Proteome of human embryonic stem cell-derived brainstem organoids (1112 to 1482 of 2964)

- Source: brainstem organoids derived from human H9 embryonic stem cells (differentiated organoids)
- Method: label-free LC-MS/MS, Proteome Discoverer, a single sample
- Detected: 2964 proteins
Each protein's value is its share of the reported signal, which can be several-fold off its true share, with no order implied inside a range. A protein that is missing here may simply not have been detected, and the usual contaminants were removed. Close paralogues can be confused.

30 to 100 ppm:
AASDHPPT (L-aminoadipate-semialdehyde dehydrogenase-phosphopantetheinyl transferase) [Q9NRN7]; ABI2 (Abl interactor 2) [Q9NYB9]; ACADVL (Very long-chain specific acyl-CoA dehydrogenase, mitochondrial) [P49748]; ACO1 (Cytoplasmic aconitate hydratase) [P21399]; ACOT13 (Acyl-coenzyme A thioesterase 13) [Q9NPJ3]; ACOT9 (Acyl-coenzyme A thioesterase 9, mitochondrial) [Q9Y305]; ACP2 (Lysosomal acid phosphatase) [P11117]; ACSL3 (Fatty acid CoA ligase Acsl3) [O95573]; ADK (Adenosine kinase) [P55263]; AFG3L2 (Mitochondrial inner membrane m-AAA protease component AFG3L2) [Q9Y4W6]; AGPS (Alkyldihydroxyacetonephosphate synthase, peroxisomal) [O00116]; AIP (AH receptor-interacting protein) [O00170]; AK4 (Adenylate kinase 4, mitochondrial) [P27144]; ALDH4A1 (Delta-1-pyrroline-5-carboxylate dehydrogenase, mitochondrial) [P30038]; ANXA1 (Annexin A1) [P04083]; ANXA7 (Annexin A7) [P20073]; AP1B1 (AP-1 complex subunit beta-1) [Q10567]; AP1M1 (AP-1 complex subunit mu-1) [Q9BXS5].
APP (Amyloid-beta precursor protein) [P05067]; ARGLU1 (Arginine and glutamate-rich protein 1) [Q9NWB6]; ARPC1A (Actin-related protein 2/3 complex subunit 1A) [Q92747]; ARPC2 (Actin-related protein 2/3 complex subunit 2) [O15144]; ARPC3 (Actin-related protein 2/3 complex subunit 3) [O15145]; ASPH (Aspartyl/asparaginyl beta-hydroxylase) [Q12797]; ATAT1 (Alpha-tubulin N-acetyltransferase 1) [Q5SQI0]; ATP6V0A1 (V-type proton ATPase 116 kDa subunit a 1) [Q93050]; ATP6V1E1 (V-type proton ATPase subunit E 1) [P36543]; ATXN10 (Ataxin-10) [Q9UBB4]; BAX (Apoptosis regulator BAX) [Q07812]; BAZ1B (Tyrosine-protein kinase BAZ1B) [Q9UIG0]; BCAP31 (B-cell receptor-associated protein 31) [P51572]; BOLA2 (BolA-like protein 2) [Q9H3K6]; BRD2 (Bromodomain-containing protein 2) [P25440]; BRD4 (Bromodomain-containing protein 4) [O60885]; BRK1 (Protein BRICK1) [Q8WUW1]; BTBD17 (BTB/POZ domain-containing protein 17) [A6NE02].
BZW1 (eIF5-mimic protein 2) [Q7L1Q6]; CA2 (Carbonic anhydrase 2) [P00918]; CALD1 (Caldesmon) [Q05682]; CAP2 (Adenylyl cyclase-associated protein 2) [P40123]; CBR1 (Carbonyl reductase [NADPH] 1) [P16152]; CCAR1 (Cell division cycle and apoptosis regulator protein 1) [Q8IX12]; CCDC124 (Coiled-coil domain-containing protein 124) [Q96CT7]; CDC73 (Parafibromin) [Q6P1J9]; CHMP2A (Charged multivesicular body protein 2a) [O43633]; CIAPIN1 (Anamorsin) [Q6FI81]; CMAS (N-acylneuraminate cytidylyltransferase) [Q8NFW8]; CNPY3 (Protein canopy homolog 3) [Q9BT09]; COL18A1 (Collagen alpha-1(XVIII) chain) [P39060]; COL6A1 (Collagen alpha-1(VI) chain) [P12109]; COPB1 (Coatomer subunit beta) [P53618]; COPG1 (Coatomer subunit gamma-1) [Q9Y678]; COPG2 (Coatomer subunit gamma-2) [Q9UBF2]; COPS3 (COP9 signalosome complex subunit 3) [Q9UNS2].
COPS7B (COP9 signalosome complex subunit 7b) [Q9H9Q2]; COPZ1 (Coatomer subunit zeta-1) [P61923]; CORO7 (Coronin-7) [P57737]; COX6C (Cytochrome c oxidase subunit 6C) [P09669]; CPNE3 (Copine-3) [O75131]; CPSF1 (Cleavage and polyadenylation specificity factor subunit 1) [Q10570]; CRIP2 (Cysteine-rich protein 2) [P52943]; CRK (Adapter molecule crk) [P46108]; CTPS2 (CTP synthase 2) [Q9NRF8]; CUL3 (Cullin-3) [Q13618]; CXADR (Coxsackievirus and adenovirus receptor) [P78310]; DCPS (m7GpppX diphosphatase) [Q96C86]; DCTN3 (Dynactin subunit 3) [O75935]; DDX18 (ATP-dependent RNA helicase DDX18) [Q9NVP1]; DDX39A (ATP-dependent RNA helicase DDX39A) [O00148]; DNAJC7 (DnaJ homolog subfamily C member 7) [Q99615]; DNM1L (Dynamin-1-like protein) [O00429]; DNMT1 (DNA (cytosine-5)-methyltransferase 1) [P26358].
DNPH1 (5-hydroxymethyl-dUMP N-hydrolase) [O43598]; DPP3 (Dipeptidyl peptidase 3) [Q9NY33]; DRG1 (Developmentally-regulated GTP-binding protein 1) [Q9Y295]; DSTN (Destrin) [P60981]; DTYMK (Thymidylate kinase) [P23919]; DYNC1I2 (Cytoplasmic dynein 1 intermediate chain 2) [Q13409]; DYNC1LI2 (Cytoplasmic dynein 1 light intermediate chain 2) [O43237]; EBNA1BP2 (Probable rRNA-processing protein EBP2) [Q99848]; EDC4 (Enhancer of mRNA-decapping protein 4) [Q6P2E9]; EEF1A2 (Elongation factor 1-alpha 2) [Q05639]; EEF1E1 (Eukaryotic translation elongation factor 1 epsilon-1) [O43324]; EIF1AX (Eukaryotic translation initiation factor 1A, X-chromosomal) [P47813]; EIF3K (Eukaryotic translation initiation factor 3 subunit K) [Q9UBQ5]; EIF4E (Eukaryotic translation initiation factor 4E) [P06730]; EIF5B (Eukaryotic translation initiation factor 5B) [O60841]; EML4 (Echinoderm microtubule-associated protein-like 4) [Q9HC35]; EPB41L2 (Band 4.1-like protein 2) [O43491]; ETF1 (Eukaryotic peptide chain release factor subunit 1) [P62495].
EXOSC4 (Exosome complex component RRP41) [Q9NPD3]; FADS2 (Acyl-CoA 6-desaturase) [O95864]; FAM98A (Protein FAM98A) [Q8NCA5]; FBN2 (Fibrillin-2) [P35556]; FDXR (NADPH:adrenodoxin oxidoreductase, mitochondrial) [P22570]; FLOT1 (Flotillin-1) [O75955]; GCN1 (Stalled ribosome sensor GCN1) [Q92616]; GGCT (Gamma-glutamylcyclotransferase) [O75223]; GLRX3 (Glutaredoxin-3) [O76003]; GLYR1 (Cytokine-like nuclear factor N-PAC) [Q49A26]; GNL1 (Guanine nucleotide-binding protein-like 1) [P36915]; GNL3 (Guanine nucleotide-binding protein-like 3) [Q9BVP2]; GOLGB1 (Golgin subfamily B member 1) [Q14789]; GPC2 (Glypican-2) [Q8N158]; GPS1 (COP9 signalosome complex subunit 1) [Q13098]; GRSF1 (G-rich sequence factor 1) [Q12849]; GTPBP4 (GTP-binding protein 4) [Q9BZE4]; GUK1 (Guanylate kinase) [Q16774].
GYS1 (Glycogen [starch] synthase, muscle) [P13807]; H3C15 (Histone H3.2) [Q71DI3]; HACD3 (Very-long-chain (3R)-3-hydroxyacyl-CoA dehydratase 3) [Q9P035]; HAGH (Hydroxyacylglutathione hydrolase, mitochondrial) [Q16775]; HARS1 (Histidine--tRNA ligase, cytoplasmic) [P12081]; HAT1 (Histone acetyltransferase type B catalytic subunit) [O14929]; HDHD2 (Haloacid dehalogenase-like hydrolase domain-containing protein 2) [Q9H0R4]; HELLS (Lymphoid-specific helicase) [Q9NRZ9]; HEXA (Beta-hexosaminidase subunit alpha) [P06865]; HIBADH (3-hydroxyisobutyrate dehydrogenase, mitochondrial) [P31937]; HIBCH (3-hydroxyisobutyryl-CoA hydrolase, mitochondrial) [Q6NVY1]; HMOX2 (Heme oxygenase 2) [P30519]; HSD17B12 (Very-long-chain 3-oxoacyl-CoA reductase) [Q53GQ0]; HSPA2 (Heat shock-related 70 kDa protein 2) [P54652]; HSPG2 (Basement membrane-specific heparan sulfate proteoglycan core protein) [P98160]; HTRA1 (Serine protease HTRA1) [Q92743]; IFT27 (Intraflagellar transport protein 27 homolog) [Q9BW83]; ILKAP (Integrin-linked kinase-associated serine/threonine phosphatase 2C) [Q9H0C8].
ILVBL (2-hydroxyacyl-CoA lyase 2) [A1L0T0]; IMPA1 (Inositol monophosphatase 1) [P29218]; IVD (Isovaleryl-CoA dehydrogenase, mitochondrial) [P26440]; KIF21A (Kinesin-like protein KIF21A) [Q7Z4S6]; KIF2A (Kinesin-like protein KIF2A) [O00139]; KRT18 (Keratin, type I cytoskeletal 18) [P05783]; KRT19 (Keratin, type I cytoskeletal 19) [P08727]; KRT8 (Keratin, type II cytoskeletal 8) [P05787]; LETM1 (Mitochondrial proton/calcium exchanger protein) [O95202]; LIG3 (DNA ligase 3) [P49916]; LIN7C (Protein lin-7 homolog C) [Q9NUP9]; LRRC40 (Leucine-rich repeat-containing protein 40) [Q9H9A6]; LSM2 (U6 snRNA-associated Sm-like protein LSm2) [Q9Y333]; LSM4 (U6 snRNA-associated Sm-like protein LSm4) [Q9Y4Z0]; LSM8 (U6 snRNA-associated Sm-like protein LSm8) [O95777]; LYPLA2 (Acyl-protein thioesterase 2) [O95372]; MACF1 (Microtubule-actin cross-linking factor 1, isoforms 1/2/3/4/5) [Q9UPN3]; MAGED2 (Melanoma-associated antigen D2) [Q9UNF1].
MAGT1 (Dolichyl-diphosphooligosaccharide--protein glycosyltransferase subunit MAGT1) [Q9H0U3]; MAP7 (Ensconsin) [Q14244]; MAP7D1 (MAP7 domain-containing protein 1) [Q3KQU3]; MAPK3 (Mitogen-activated protein kinase 3) [P27361]; MCCC2 (Methylcrotonoyl-CoA carboxylase beta chain, mitochondrial) [Q9HCC0]; MDC1 (Mediator of DNA damage checkpoint protein 1) [Q14676]; METAP1 (Methionine aminopeptidase 1) [P53582]; MFGE8 (Lactadherin) [Q08431]; MIX23 (Protein MIX23) [Q4VC31]; MKI67 (Proliferation marker protein Ki-67) [P46013]; MLEC (Malectin) [Q14165]; MRPL15 (Large ribosomal subunit protein uL15m) [Q9P015]; MT-CO2 (Cytochrome c oxidase subunit 2) [P00403]; MTAP (S-methyl-5'-thioadenosine phosphorylase) [Q13126]; MTDH (Protein LYRIC) [Q86UE4]; MYO1B (Unconventional myosin-Ib) [O43795]; MYO6 (Unconventional myosin-VI) [Q9UM54]; NAA10 (N-alpha-acetyltransferase 10) [P41227].
NAA15 (N-alpha-acetyltransferase 15, NatA auxiliary subunit) [Q9BXJ9]; NAE1 (NEDD8-activating enzyme E1 regulatory subunit) [Q13564]; NANS (N-acetylneuraminate-9-phosphate synthase) [Q9NR45]; NAT10 (RNA cytidine acetyltransferase) [Q9H0A0]; NCSTN (Nicastrin) [Q92542]; NDUFA5 (NADH dehydrogenase [ubiquinone] 1 alpha subcomplex subunit 5) [Q16718]; NDUFB10 (NADH dehydrogenase [ubiquinone] 1 beta subcomplex subunit 10) [O96000]; NDUFS3 (NADH dehydrogenase [ubiquinone] iron-sulfur protein 3, mitochondrial) [O75489]; NIF3L1 (NIF3-like protein 1) [Q9GZT8]; NIPSNAP3A (Protein NipSnap homolog 3A) [Q9UFN0]; NME1 (Nucleoside diphosphate kinase A) [P15531]; NMT1 (Glycylpeptide N-tetradecanoyltransferase 1) [P30419]; NOP10 (H/ACA ribonucleoprotein complex subunit 3) [Q9NPE3]; NPC2 (NPC intracellular cholesterol transporter 2) [P61916]; NSDHL (Sterol-4-alpha-carboxylate 3-dehydrogenase, decarboxylating) [Q15738]; NTPCR (Cancer-related nucleoside-triphosphatase) [Q9BSD7]; NUDCD2 (NudC domain-containing protein 2) [Q8WVJ2]; NUP107 (Nuclear pore complex protein Nup107) [P57740].
NUP133 (Nuclear pore complex protein Nup133) [Q8WUM0]; NUP214 (Nuclear pore complex protein Nup214) [P35658]; NUP35 (Nucleoporin NUP35) [Q8NFH5]; NUP43 (Nucleoporin Nup43) [Q8NFH3]; NUP50 (Nuclear pore complex protein Nup50) [Q9UKX7]; NUP62 (Nuclear pore glycoprotein p62) [P37198]; P3H1 (Prolyl 3-hydroxylase 1) [Q32P28]; PABPN1 (Polyadenylate-binding protein 2) [Q86U42]; PAPSS1 (Bifunctional 3'-phosphoadenosine 5'-phosphosulfate synthase 1) [O43252]; PBDC1 (Protein PBDC1) [Q9BVG4]; PCCB (Propionyl-CoA carboxylase beta chain, mitochondrial) [P05166]; PCNP (PEST proteolytic signal-containing nuclear protein) [Q8WW12]; PCYOX1 (Prenylcysteine oxidase 1) [Q9UHG3]; PDCD11 (Protein RRP5 homolog) [Q14690]; PDCD6 (Programmed cell death protein 6) [O75340]; PDLIM5 (PDZ and LIM domain protein 5) [Q96HC4]; PDS5B (Sister chromatid cohesion protein PDS5 homolog B) [Q9NTI5]; PEA15 (Astrocytic phosphoprotein PEA-15) [Q15121].
PELP1 (Proline-, glutamic acid- and leucine-rich protein 1) [Q8IZL8]; PES1 (Pescadillo homolog) [O00541]; PGAM5 (Serine/threonine-protein phosphatase PGAM5, mitochondrial) [Q96HS1]; PHF5A (PHD finger-like domain-containing protein 5A) [Q7RTV0]; PHF6 (PHD finger protein 6) [Q8IWS0]; PIN4 (Peptidyl-prolyl cis-trans isomerase NIMA-interacting 4) [Q9Y237]; PLBD2 (Putative phospholipase B-like 2) [Q8NHP8]; PLCD1 (1-phosphatidylinositol 4,5-bisphosphate phosphodiesterase delta-1) [P51178]; PLCG1 (1-phosphatidylinositol 4,5-bisphosphate phosphodiesterase gamma-1) [P19174]; PLS3 (Plastin-3) [P13797]; PMPCB (Mitochondrial-processing peptidase subunit beta) [O75439]; PNP (Purine nucleoside phosphorylase) [P00491]; PNPT1 (Polyribonucleotide nucleotidyltransferase 1, mitochondrial) [Q8TCS8]; POLR1C (DNA-directed RNA polymerases I and III subunit RPAC1) [O15160]; POLR2E (DNA-directed RNA polymerases I, II, and III subunit RPABC1) [P19388]; PPME1 (Protein phosphatase methylesterase 1) [Q9Y570]; PPP1R7 (Protein phosphatase 1 regulatory subunit 7) [Q15435]; PPP2R2A (Serine/threonine-protein phosphatase 2A 55 kDa regulatory subunit B alpha isoform) [P63151].
PPP2R5D (Serine/threonine-protein phosphatase 2A 56 kDa regulatory subunit delta isoform) [Q14738]; PPP5C (Serine/threonine-protein phosphatase 5) [P53041]; PRMT1 (Protein arginine N-methyltransferase 1) [Q99873]; PRPF3 (U4/U6 small nuclear ribonucleoprotein Prp3) [O43395]; PRPF31 (U4/U6 small nuclear ribonucleoprotein Prp31) [Q8WWY3]; PRPF40A (Pre-mRNA-processing factor 40 homolog A) [O75400]; PRPH (Peripherin) [P41219]; PRRC2C (Protein PRRC2C) [Q9Y520]; PSMB3 (Proteasome subunit beta type-3) [P49720]; PSMD12 (26S proteasome non-ATPase regulatory subunit 12) [O00232]; PSME1 (Proteasome activator complex subunit 1) [Q06323]; PSME3 (Proteasome activator complex subunit 3) [P61289]; PSPH (Phosphoserine phosphatase) [P78330]; PTK7 (Inactive tyrosine-protein kinase 7) [Q13308]; PUM1 (Pumilio homolog 1) [Q14671]; RAB10 (Ras-related protein Rab-10) [P61026]; RAB3A (Ras-related protein Rab-3A) [P20336]; RAB5B (Ras-related protein Rab-5B) [P61020].
RAD21 (Double-strand-break repair protein rad21 homolog) [O60216]; RBBP7 (Histone-binding protein RBBP7) [Q16576]; RBM10 (RNA-binding protein 10) [P98175]; RBM17 (Splicing factor 45) [Q96I25]; RFC2 (Replication factor C subunit 2) [P35250]; RFC4 (Replication factor C subunit 4) [P35249]; RNPEP (Aminopeptidase B) [Q9H4A4]; RO60 (RNA-binding protein RO60) [P10155]; RPA2 (Replication protein A 32 kDa subunit) [P15927]; RRS1 (Ribosome biogenesis regulatory protein homolog) [Q15050]; RTN4 (Reticulon-4) [Q9NQC3]; SALL2 (Sal-like protein 2) [Q9Y467]; SAMM50 (Sorting and assembly machinery component 50 homolog) [Q9Y512]; SCFD1 (Sec1 family domain-containing protein 1) [Q8WVM8]; SCO1 (Protein SCO1 homolog, mitochondrial) [O75880]; SEC13 (Protein SEC13 homolog) [P55735]; SEC24C (Protein transport protein Sec24C) [P53992]; SEC63 (Translocation protein SEC63 homolog) [Q9UGP8].
SEPTIN3 (Neuronal-specific septin-3) [Q9UH03]; SEPTIN6 (Septin-6) [Q14141]; SERPINB9 (Serpin B9) [P50453]; SF3B6 (Splicing factor 3B subunit 6) [Q9Y3B4]; SH3GLB2 (Endophilin-B2) [Q9NR46]; SIN3A (Paired amphipathic helix protein Sin3a) [Q96ST3]; SLC16A1 (Monocarboxylate transporter 1) [P53985]; SLC25A11 (Mitochondrial 2-oxoglutarate/malate carrier protein) [Q02978]; SMARCD1 (SWI/SNF-related matrix-associated actin-dependent regulator of chromatin subfamily D member 1) [Q96GM5]; SMC2 (Structural maintenance of chromosomes protein 2) [O95347]; SMC4 (Structural maintenance of chromosomes protein 4) [Q9NTJ3]; SNAPIN (SNARE-associated protein Snapin) [O95295]; SNCG (Gamma-synuclein) [O76070]; SNRPA (U1 small nuclear ribonucleoprotein A) [P09012]; SNW1 (SNW domain-containing protein 1) [Q13573]; SNX1 (Sorting nexin-1) [Q13596]; SNX12 (Sorting nexin-12) [Q9UMY4]; SRM (Spermidine synthase) [P19623].
SRPRB (Signal recognition particle receptor subunit beta) [Q9Y5M8]; SRSF11 (Serine/arginine-rich splicing factor 11) [Q05519]; SSR4 (Translocon-associated protein subunit delta) [P51571]; STAU1 (Double-stranded RNA-binding protein Staufen homolog 1) [O95793]; STK26 (Serine/threonine-protein kinase 26) [Q9P289]; STK4 (Serine/threonine-protein kinase 4) [Q13043]; STRN3 (Striatin-3) [Q13033]; SUCLA2 (Succinate--CoA ligase [ADP-forming] subunit beta, mitochondrial) [Q9P2R7]; SUGP2 (SURP and G-patch domain-containing protein 2) [Q8IX01]; SUPT5H (Transcription elongation factor SPT5) [O00267]; TECR (Very-long-chain enoyl-CoA reductase) [Q9NZ01]; TIPRL (TIP41-like protein) [O75663]; TOMM22 (Mitochondrial import receptor subunit TOM22 homolog) [Q9NS69]; TOR1AIP1 (Torsin-1A-interacting protein 1) [Q5JTV8]; TPX2 (Targeting protein for Xklp2) [Q9ULW0]; TRIM71 (E3 ubiquitin-protein ligase TRIM71) [Q2Q1W2]; TSNAX (Translin-associated protein X) [Q99598]; TTLL12 (Tubulin--tyrosine ligase-like protein 12) [Q14166].
TUBG1 (Tubulin gamma-1 chain) [P23258]; TYMS (Thymidylate synthase) [P04818]; U2SURP (U2 snRNP-associated SURP motif-containing protein) [O15042]; UBE2D3 (Ubiquitin-conjugating enzyme E2 D3) [P61077]; UBE2K (Ubiquitin-conjugating enzyme E2 K) [P61086]; UBR4 (E3 ubiquitin-protein ligase UBR4) [Q5T4S7]; UFM1 (Ubiquitin-fold modifier 1) [P61960]; UQCRB (Cytochrome b-c1 complex subunit 7) [P14927]; USP10 (Ubiquitin carboxyl-terminal hydrolase 10) [Q14694]; USP7 (Ubiquitin carboxyl-terminal hydrolase 7) [Q93009]; VAMP3 (Vesicle-associated membrane protein 3) [Q15836]; VAPA (Vesicle-associated membrane protein-associated protein A) [Q9P0L0]; VAPB (Vesicle-associated membrane protein-associated protein B/C) [O95292]; VASP (Vasodilator-stimulated phosphoprotein) [P50552]; VAT1L (Synaptic vesicle membrane protein VAT-1 homolog-like) [Q9HCJ6]; VPS4B (Vacuolar protein sorting-associated protein 4B) [O75351]; WDR18 (WD repeat-containing protein 18) [Q9BV38]; WDR5 (WD repeat-containing protein 5) [P61964].
WTAP (Pre-mRNA-splicing regulator WTAP) [Q15007]; XPO5 (Exportin-5) [Q9HAV4]; ZC3H18 (Zinc finger CCCH domain-containing protein 18) [Q86VM9]; ZFR (Zinc finger RNA-binding protein) [Q96KR1]; ZNF326 (DBIRD complex subunit ZNF326) [Q5BKZ1]; ZNF428 (Zinc finger protein 428) [Q96B54]; ZNF512 (Zinc finger protein 512) [Q96ME7]; ZNF638 (Zinc finger protein 638) [Q14966].

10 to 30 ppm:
ADSL (Adenylosuccinate lyase) [P30566]; AFDN (Afadin) [P55196]; ANP32B (Acidic leucine-rich nuclear phosphoprotein 32 family member B) [Q92688]; CCDC47 (PAT complex subunit CCDC47) [Q96A33]; CHMP1A (Charged multivesicular body protein 1a) [Q9HD42]; CNTFR (Ciliary neurotrophic factor receptor subunit alpha) [P26992]; COX7A2 (Cytochrome c oxidase subunit 7A2, mitochondrial) [P14406]; CSNK2A2 (Casein kinase II subunit alpha') [P19784]; CSTF2 (Cleavage stimulation factor subunit 2) [P33240]; CUL4A (Cullin-4A) [Q13619]; CYB5A (Cytochrome b5) [P00167]; DUSP3 (Dual specificity protein phosphatase 3) [P51452]; ELAVL2 (ELAV-like protein 2) [Q12926]; FIP1L1 (Pre-mRNA 3'-end-processing factor FIP1) [Q6UN15]; GNPDA1 (Glucosamine-6-phosphate deaminase 1) [P46926]; GPD2 (Glycerol-3-phosphate dehydrogenase, mitochondrial) [P43304]; GPX4 (Phospholipid hydroperoxide glutathione peroxidase GPX4) [P36969]; ISOC2 (Isochorismatase domain-containing protein 2) [Q96AB3]; L1CAM (Neural cell adhesion molecule L1) [P32004]; MDN1 (Midasin) [Q9NU22].
MYBBP1A (Myb-binding protein 1A) [Q9BQG0]; NACA (Nascent polypeptide-associated complex subunit alpha, muscle-specific form) [E9PAV3]; NCOA5 (Nuclear receptor coactivator 5) [Q9HCD5]; NIPSNAP2 (Protein NipSnap homolog 2) [O75323]; NOMO2 (BOS complex subunit NOMO2) [Q5JPE7]; NUP98 (Nuclear pore complex protein Nup98-Nup96) [P52948]; PACSIN2 (Protein kinase C and casein kinase substrate in neurons protein 2) [Q9UNF0]; PBRM1 (Protein polybromo-1) [Q86U86]; PDS5A (Sister chromatid cohesion protein PDS5 homolog A) [Q29RF7]; PPM1B (Protein phosphatase 1B) [O75688]; PRRC1 (Protein PRRC1) [Q96M27]; PRRC2A (Protein PRRC2A) [P48634]; PRXL2A (Peroxiredoxin-like 2A) [Q9BRX8]; PTPA (Serine/threonine-protein phosphatase 2A activator) [Q15257]; PTPN23 (Tyrosine-protein phosphatase non-receptor type 23) [Q9H3S7]; RAB8A (Ras-related protein Rab-8A) [P61006]; RANBP3 (Ran-binding protein 3) [Q9H6Z4]; RBM15 (RNA-binding protein 15) [Q96T37]; RBM25 (RNA-binding protein 25) [P49756]; RBM26 (RNA-binding protein 26) [Q5T8P6].
SDHB (Succinate dehydrogenase [ubiquinone] iron-sulfur subunit, mitochondrial) [P21912]; SEC61A1 (Protein transport protein Sec61 subunit alpha isoform 1) [P61619]; SF3B5 (Splicing factor 3B subunit 5) [Q9BWJ5]; SH3GLB1 (Endophilin-B1) [Q9Y371]; SLC25A22 (Mitochondrial glutamate carrier 1) [Q9H936]; SMARCC2 (SWI/SNF complex subunit SMARCC2) [Q8TAQ2]; SNX6 (Sorting nexin-6) [Q9UNH7]; SPTBN2 (Spectrin beta chain, non-erythrocytic 2) [O15020]; SRPRA (Signal recognition particle receptor subunit alpha) [P08240]; TNKS1BP1 (182 kDa tankyrase-1-binding protein) [Q9C0C2]; TPM1 (Tropomyosin alpha-1 chain) [P09493]; UBA6 (Ubiquitin-like modifier-activating enzyme 6) [A0AVT1]; USP39 (Ubiquitin carboxyl-terminal hydrolase 39) [Q53GS9]; XRCC1 (DNA repair protein XRCC1) [P18887]; YLPM1 (YLP motif-containing protein 1) [P49750]; YTHDC1 (YTH domain-containing protein 1) [Q96MU7]; ZC3H14 (Zinc finger CCCH domain-containing protein 14) [Q6PJT7].